## Acyl-CoA synthetase (PF3D7_1479000), Plasmodium falciparum

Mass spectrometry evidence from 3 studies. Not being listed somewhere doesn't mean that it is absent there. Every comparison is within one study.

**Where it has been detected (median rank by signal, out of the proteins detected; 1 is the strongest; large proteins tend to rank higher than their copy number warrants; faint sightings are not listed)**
cultured cells — no. 2100 of 3800 (2 studies, 1600 to 2600)
gametocytes — no. 3000 of 4700 (1 study)
asexual blood stage (Plasmodium falciparum with Homo sapiens) — no. 3700 of 5900 (1 study)

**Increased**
Plasmodium falciparum gametocytes in cultured human red blood cells; GD1 knockout vs wild type, day 3: 2.8× (n=5)
Plasmodium falciparum gametocytes in cultured human red blood cells; GD1 knockout vs wild type, day 5: 2.6× (n=5)
Plasmodium falciparum IGP2 gametocytes in cultured human red blood cells; DPL deletion vs wild type, day 6: 2.1× (n=4)
Plasmodium falciparum IGP2 gametocytes in cultured human red blood cells; DPL deletion vs wild type, day 9: 2.2× (n=4)
Plasmodium falciparum IGP2 gametocytes in cultured human red blood cells; DPL deletion vs wild type, day 12: 2.2× (n=4)